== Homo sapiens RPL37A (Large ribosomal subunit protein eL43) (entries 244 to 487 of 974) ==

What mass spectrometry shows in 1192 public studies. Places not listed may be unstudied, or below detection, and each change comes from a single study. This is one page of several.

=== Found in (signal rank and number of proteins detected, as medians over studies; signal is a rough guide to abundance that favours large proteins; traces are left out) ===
gingiva: no. 490 of 1400 (1 study)
Huh7 cells (Homo sapiens with Severe acute respiratory syndrome coronavirus 2): no. 1000 of 5900 (2 studies, 850 to 1200)
pancreatic tumor: no. 1200 of 8200 (2 studies, 670 to 1700)
H1299 cells: no. 1100 of 7300 (3 studies, 1100 to 1300)
thoracic aorta: no. 1100 of 6800 (1 study)
iPSC-derived microglia: no. 1100 of 6500 (3 studies, 840 to 2300)
A673 cells: no. 1000 of 5900 (2 studies, 720 to 1300)
SKOV3-IP1 cells: no. 1000 of 6300 (1 study)
bone marrow-derived mesenchymal stromal cells: no. 340 of 650 (1 study)
epidermis: no. 570 of 1900 (1 study)
MKN45 cells: no. 650 of 2400 (1 study)
C-28/I2 cells: no. 820 of 3800 (1 study)
embryonic stem cells: no. 1100 of 7100 (6 studies, 500 to 4100)
A549 cells (Homo sapiens with Influenza A virus): no. 1100 of 7100 (4 studies, 760 to 1800)
fibroblasts: no. 1000 of 5700 (6 studies, 450 to 1400)
distal colon: no. 530 of 1600 (1 study)
DKFZ-BT40 cells: no. 1000 of 5600 (1 study)
OECM-1 cells: no. 1100 of 6700 (1 study)
proximal colon: no. 530 of 1600 (1 study)
prostate cancer cells: no. 1100 of 7100 (3 studies, 580 to 1100)
U251 cells: no. 990 of 5400 (3 studies, 400 to 1200)
stem cell-derived cerebral organoids: no. 1000 of 5600 (1 study)
bone marrow mesenchymal progenitor cells: no. 790 of 3500 (1 study)
amniotic fluid cells: no. 700 of 2700 (1 study)
pancreas: no. 810 of 3600 (6 studies, 150 to 3300)
peripheral blood leukemia cells: no. 1000 of 5600 (3 studies, 1000 to 1100)
K029A cells: no. 1100 of 6600 (1 study)
NUGC-4 cells: no. 650 of 2300 (1 study)
IMR-32 cells: no. 760 of 3200 (1 study)
induced regulatory T cells: no. 800 of 3500 (1 study)
GSC456 glioblastoma stem cells: no. 1100 of 7000 (1 study)
MIA PaCa-2 cells: no. 990 of 5200 (11 studies, middle half 650 to 1300)
A549 cells: no. 1100 of 6300 (26 studies, middle half 760 to 1700)
T-ALL cells: no. 960 of 4800 (2 studies, 670 to 1300)
CD34+ bone marrow cells: no. 890 of 4100 (1 study)
HD-MB03 cells: no. 910 of 4300 (2 studies, 370 to 1500)
liver endothelial cells: no. 1300 of 8400 (1 study)
breast cell lines: no. 680 of 2300 (1 study)
cardiac endothelial cells: no. 1300 of 8400 (1 study)
HBEC3-KT cells: no. 950 of 4600 (1 study)
HPDE cells: no. 700 of 2500 (1 study)
BT-549 cells: no. 1200 of 7000 (3 studies, 430 to 1200)
HUVEC: no. 1100 of 6300 (6 studies, 260 to 2300)
brain endothelial cells: no. 1300 of 8500 (1 study)
bladder cancer cell lines: no. 980 of 4900 (1 study)
KCNR cells: no. 1300 of 8700 (1 study)
NCI-H2030 cells: no. 1100 of 5600 (2 studies, 630 to 1500)
LNCaP AI cells: no. 1200 of 6700 (1 study)
SK-MEL-2 cells: no. 1100 of 6600 (1 study)
fibroblasts (Homo sapiens with human cytomegalovirus): no. 1100 of 6600 (1 study)
esophagus: no. 900 of 4100 (2 studies, 440 to 1400)
MDA-MB-468 cells: no. 1100 of 6200 (4 studies, 740 to 2400)
AGS cells: no. 1000 of 5300 (3 studies, 760 to 1200)
lung endothelial cells: no. 1300 of 8500 (1 study)
lymph node: no. 640 of 2000 (1 study)
HFFF2 cells (Homo sapiens with Human betaherpesvirus 5): no. 1200 of 6800 (1 study)
bronchial epithelial cells: no. 1100 of 5500 (1 study)
C1R cells: no. 680 of 2200 (1 study)
intermediate monocytes: no. 920 of 4100 (1 study)
HPNE cells: no. 1000 of 4900 (1 study)
AC16 cells (Homo sapiens with Severe acute respiratory syndrome coronavirus 2): no. 950 of 4400 (1 study)
AMO-1 cells: no. 900 of 3900 (2 studies, 420 to 1400)
OVSAHO cells: no. 1000 of 5000 (1 study)
SiHa cells (Homo sapiens with Human papillomavirus type 16): no. 910 of 3900 (1 study)
teratoma: no. 850 of 3400 (1 study)
KM12 cells: no. 1100 of 5500 (2 studies, 410 to 1800)
HK-2 cells: no. 990 of 4600 (2 studies, 670 to 1300)
Calu-3 cells (Homo sapiens with Severe acute respiratory syndrome coronavirus 2): no. 1300 of 7400 (4 studies, 75 to 2100)
frontal lobe: no. 790 of 3000 (1 study)
RPE1 cells: no. 810 of 3000 (5 studies, 270 to 1200)
KMS-34 cells: no. 1000 of 4700 (1 study)
SUIT-2 cells: no. 740 of 2500 (1 study)
BT-474 cells: no. 1200 of 6100 (3 studies, 1000 to 2700)
iPSC-derived cardiomyocytes: no. 1200 of 6000 (7 studies, 1000 to 2400)
hepatic stellate cells: no. 1200 of 6400 (1 study)
MM.1S cells: no. 1100 of 5400 (7 studies, 420 to 2000)
Hs 578T cells: no. 1100 of 5800 (1 study)
head and neck squamous cell carcinoma tumor: no. 1400 of 9200 (1 study)
2-cell embryo: no. 1200 of 6100 (1 study)
stem cell-derived cardiomyocyte aggregates: no. 950 of 4000 (1 study)
JHOC-5 cells: no. 1200 of 6900 (2 studies, 550 to 2000)
KM12SM cells: no. 1200 of 6700 (1 study)
HMC3 cells: no. 1400 of 8100 (2 studies, 670 to 2000)
foreskin fibroblasts: no. 830 of 3000 (3 studies, 700 to 3400)
anterior lens capsule: no. 1100 of 5500 (1 study)
iPSC-derived midbrain dopaminergic neurons: no. 1300 of 6800 (2 studies, 290 to 2200)
HFF-1 cells (Homo sapiens with Monkeypox virus): no. 840 of 3000 (1 study)
medulloblastoma tumor: no. 1400 of 8300 (1 study)
ovary: no. 920 of 3600 (2 studies, 880 to 950)
cardiac fibroblasts: no. 870 of 3200 (2 studies, 860 to 870)
MDA-MB-415 cells: no. 970 of 4000 (1 study)
iPSC-derived macrophages: no. 1000 of 4500 (4 studies, 980 to 2300)
HL-60 cells: no. 1000 of 4600 (6 studies, 200 to 1800)
HFFF-TERT fibroblasts (Homo sapiens with Human betaherpesvirus 5): no. 1300 of 7000 (2 studies, 920 to 1700)
differentiated SH-SY5Y cells: no. 560 of 1300 (1 study)
intestinal organoid monolayers (Homo sapiens with microbial community): no. 1200 of 6300 (1 study)
WM-266-4 cells: no. 770 of 2500 (1 study)
enteroids: no. 1200 of 6300 (1 study)
NCI-H838 cells: no. 880 of 3100 (1 study)
A549 cells (Homo sapiens with Severe acute respiratory syndrome coronavirus 2): no. 1100 of 4500 (3 studies, 650 to 1400)
MCF10A cells: no. 1100 of 4500 (10 studies, middle half 320 to 1700)
bone marrow leukemic blasts: no. 730 of 2200 (1 study)
CD4+CCR6+ T cells: no. 1100 of 5000 (1 study)
cardiac microtissue: no. 900 of 3300 (1 study)
memory T cells: no. 1200 of 5500 (1 study)
HLE-B3 cells: no. 1100 of 4600 (1 study)
macrophages: no. 980 of 3900 (1 study)
LPS141 cells: no. 1300 of 6600 (1 study)
cultured adipocytes: no. 1200 of 6000 (1 study)
myocardium: no. 840 of 2800 (1 study)
thymus: no. 880 of 3100 (1 study)
pelvis: no. 1200 of 5400 (1 study)
jejunal enterocytes: no. 1200 of 6200 (1 study)
C-33 A cells: no. 590 of 1400 (1 study)
SNU-423 cells: no. 1300 of 6600 (1 study)
proximal tubular epithelial cells: no. 1300 of 6400 (1 study)
Caco-2 cells (Homo sapiens with Severe acute respiratory syndrome coronavirus 2): no. 1100 of 5100 (4 studies, 830 to 1700)
NALM-6 cells: no. 1400 of 8100 (1 study)
H441 cells: no. 1400 of 7600 (3 studies, 500 to 1700)
pancreatic islets: no. 1100 of 4700 (3 studies, 1000 to 1200)
CaOV3 cells: no. 1100 of 5000 (1 study)
neuroblastoma cells: no. 1000 of 3800 (1 study)
patient-derived tumoroids: no. 1300 of 6600 (1 study)
giant cell tumor of bone cells: no. 1400 of 7000 (1 study)
BPH1 cells: no. 650 of 1600 (1 study)
HK-2 cells (Homo sapiens with Severe acute respiratory syndrome coronavirus 2): no. 1100 of 4300 (1 study)
peripheral blood AML blasts: no. 1200 of 5500 (1 study)
SUM159PT cells: no. 1200 of 5600 (5 studies, 140 to 2200)
MCF7 cells: no. 1100 of 4600 (31 studies, middle half 590 to 1300)
osteoblasts: no. 1400 of 7100 (1 study)
muscle-tendon tissue: no. 900 of 3000 (1 study)
lung: no. 1100 of 4700 (7 studies, 500 to 2800)
3D bone model: no. 950 of 3300 (1 study)
KG-1 cells: no. 1300 of 6000 (1 study)
monocyte-derived macrophages: no. 1000 of 3900 (8 studies, middle half 810 to 1300)
SK-N-SH cells (Homo sapiens with Severe acute respiratory syndrome coronavirus 2): no. 1100 of 4600 (1 study)
DKFZ-BT66 cells: no. 1300 of 5700 (1 study)
T24 cells: no. 1300 of 5700 (3 studies, 48 to 1300)
Caki-1 cells: no. 590 of 1200 (1 study)
Patu-T cells: no. 880 of 2800 (1 study)
NCI-H1650 cells: no. 970 of 3300 (1 study)
luminal progenitor cells: no. 1300 of 5800 (1 study)
HFFF2 cells: no. 1400 of 6700 (1 study)
RT-112 cells: no. 860 of 2600 (2 studies, 60 to 1700)
bone marrow reticulocytes: no. 710 of 1700 (1 study)
brain microvascular endothelial cells: no. 1200 of 4900 (5 studies, 850 to 1700)
NCH82 cells: no. 860 of 2600 (1 study)
thyroid gland: no. 1100 of 4100 (2 studies, 610 to 1600)
Flp-In T-REx 293 cells: no. 1600 of 8300 (1 study)
dental pulp stem cells: no. 1100 of 4400 (1 study)
urinary bladder: no. 1200 of 4600 (1 study)
pericytes (Homo sapiens with Human immunodeficiency virus 1 with Severe acute respiratory syndrome coronavirus 2): no. 1400 of 6500 (1 study)
HCT116 cells: no. 1300 of 5400 (31 studies, middle half 680 to 1900)
Hs 766T cells: no. 890 of 2700 (1 study)
lung adenocarcinoma cells: no. 1400 of 7100 (2 studies, 1400 to 1500)
T cells: no. 1100 of 3900 (6 studies, 260 to 2000)
MAST109 cells: no. 1600 of 8700 (1 study)
CuFi-5 cells: no. 1000 of 3700 (1 study)
cerebral organoids: no. 1300 of 6100 (7 studies, 760 to 2200)
osteosarcoma cells: no. 1500 of 7100 (1 study)
iPSC-derived myoblasts: no. 1300 of 5700 (1 study)
UM-UC-3 cells: no. 1100 of 4100 (2 studies, 420 to 1800)
colorectal tumor: no. 1100 of 4000 (5 studies, 920 to 2100)
T47D cells: no. 1200 of 4700 (6 studies, 560 to 2700)
CFPAC-1 cells: no. 830 of 2300 (1 study)
hepatocytes: no. 1000 of 3500 (7 studies, 680 to 1600)
PC-3 cells: no. 1400 of 6600 (8 studies, middle half 1200 to 2200)
prostate tumor xenograft: no. 680 of 1500 (1 study)
U2OS cells: no. 1300 of 5400 (17 studies, middle half 870 to 1600)
LNCaP-abl cells: no. 760 of 1900 (1 study)
MUTZ-3 cells: no. 1100 of 4200 (1 study)
HepG2 cells: no. 1400 of 6000 (20 studies, middle half 720 to 2000)
fibroblasts (Homo sapiens with Murine respirovirus): no. 1500 of 7300 (1 study)
stratum corneum: no. 1100 of 3500 (1 study)
HGEK-16 gingival keratinocytes: no. 1000 of 3100 (1 study)
RKO cells: no. 1300 of 5600 (8 studies, middle half 1100 to 1600)
A431/CCKBR cells: no. 1100 of 3500 (1 study)
OCI-AML5 cells: no. 1400 of 5900 (1 study)
HPAF-II cells: no. 1100 of 3800 (2 studies, 890 to 1300)
terminal ileum: no. 710 of 1500 (1 study)
liver: no. 1300 of 4800 (17 studies, middle half 1200 to 1900)
sperm: no. 1100 of 3600 (4 studies, 730 to 2300)
endothelial colony forming cells: no. 1700 of 8300 (1 study)
bone marrow mesenchymal stem cells: no. 1400 of 5500 (2 studies, 1200 to 1600)
H4 neuroglioma cells: no. 1100 of 3500 (1 study)
mature monocyte-derived dendritic cells: no. 1100 of 3800 (1 study)
olfactory neuroepithelial cells: no. 1000 of 2900 (1 study)
LX-2 cells: no. 1600 of 7300 (2 studies, 540 to 2700)
coronary artery smooth muscle cells: no. 1200 of 4000 (1 study)
pancreatic neuroendocrine neoplasm: no. 1600 of 7000 (1 study)
pericytes (Homo sapiens with Severe acute respiratory syndrome coronavirus 2): no. 1500 of 6500 (1 study)
SIG-M5 cells: no. 1400 of 5800 (1 study)
HGEK-16 gingival keratinocytes (Homo sapiens with Aggregatibacter aphrophilus): no. 1100 of 3300 (1 study)
EBC-1 cells: no. 1600 of 7100 (1 study)
glomerulus: no. 1000 of 2900 (2 studies, 950 to 1100)
U-87 MG cells: no. 1400 of 5200 (4 studies, 550 to 2000)
brainstem organoids: no. 1000 of 3000 (1 study)
HFF-1 cells: no. 1300 of 4700 (4 studies, 960 to 2900)
triple-negative breast cancer cells: no. 910 of 2300 (1 study)
cortical neurons: no. 890 of 2200 (1 study)
endometrium: no. 1200 of 4000 (1 study)
ovarian clear cell carcinoma cells: no. 1500 of 6100 (1 study)
AML blasts: no. 1500 of 5800 (2 studies, 1100 to 1800)
acute myeloid leukemia cells: no. 1300 of 4300 (1 study)
SNU-387 cells: no. 1500 of 6300 (2 studies, 1300 to 1700)
A549-ACE2 cells: no. 1500 of 5700 (3 studies, 400 to 3400)
skeletal muscle myotubes: no. 1100 of 3400 (2 studies, 310 to 2000)
Mast97 cells: no. 1800 of 8700 (1 study)
mature monocyte-derived dendritic cells (Homo sapiens with human herpesvirus 2): no. 1200 of 3800 (1 study)
skin fibroblasts: no. 1300 of 4500 (6 studies, 480 to 1500)
LGG275 astrocytoma cells: no. 1400 of 5300 (1 study)
SW1990 cells: no. 1600 of 7000 (1 study)
WI-38 cells: no. 990 of 2500 (1 study)
brain organoids (Homo sapiens with Oropouche virus): no. 1400 of 5200 (1 study)
neural stem cells: no. 1800 of 8400 (2 studies, 910 to 2700)
Ewing sarcoma cells: no. 1700 of 7300 (1 study)
SNU-C5 cells (Homo sapiens with Escherichia coli): no. 1900 of 9100 (1 study)
placental villi: no. 1100 of 3200 (1 study)
SD-1 cells: no. 1500 of 5700 (1 study)
A549-ACE2 cells (Homo sapiens with Severe acute respiratory syndrome coronavirus 2): no. 1500 of 5700 (3 studies, 410 to 3500)
Capan-2 cells: no. 1200 of 3700 (2 studies, 750 to 1600)
SK-BR-3 cells: no. 1500 of 5600 (3 studies, 530 to 2500)
HCC1937 cells: no. 1300 of 4100 (1 study)
melanoma: no. 1700 of 7300 (3 studies, 1300 to 3300)
Mono-Mac-6 cells: no. 1500 of 6000 (1 study)
OMM2.3 cells: no. 1200 of 3300 (1 study)
mature monocyte-derived dendritic cells (Homo sapiens with human herpesvirus 1): no. 1200 of 3800 (1 study)
DU145 cells: no. 1600 of 6200 (2 studies, 860 to 2300)
KG-1a cells: no. 1600 of 6000 (1 study)
monocyte-derived mature dendritic cells: no. 1300 of 3900 (1 study)
BT-20 cells: no. 1600 of 6000 (2 studies, 1200 to 2000)
HGEK-16 gingival keratinocytes (Homo sapiens with Aggregatibacter actinomycetemcomitans): no. 1200 of 3300 (1 study)
SeAx cells: no. 1200 of 3500 (1 study)
RD cells (Homo sapiens with Enterovirus A71): no. 1000 of 2600 (1 study)
A375R cells: no. 1500 of 5600 (1 study)
Calu-3 cells: no. 1800 of 7400 (2 studies, 1200 to 2300)
astrocytes (Homo sapiens with Human immunodeficiency virus 1 with Severe acute respiratory syndrome coronavirus 2): no. 1500 of 5600 (1 study)
MO3.13 cells: no. 1200 of 3200 (1 study)
soleus muscle: no. 1400 of 4700 (2 studies, 870 to 2000)
nasal epithelium ALI culture: no. 1400 of 4300 (1 study)
RMG-1 cells: no. 1000 of 2500 (1 study)
LS1034 cells: no. 1800 of 7900 (1 study)
podocytes: no. 1100 of 2700 (2 studies, 1000 to 1100)
nasal epithelium ALI culture (Homo sapiens with Severe acute respiratory syndrome coronavirus 2): no. 1400 of 4300 (1 study)